Cavia porcellus GLUL, Glutamine synthetase

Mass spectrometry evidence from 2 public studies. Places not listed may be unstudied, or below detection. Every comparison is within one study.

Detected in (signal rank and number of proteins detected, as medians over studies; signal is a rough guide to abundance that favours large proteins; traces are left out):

retina | rank 39 of 6600 (1 study)
cochlea | rank 320 of 1300 (1 study)
sclera | rank 1000 of 6100 (1 study)
choroid | rank 1100 of 6700 (1 study)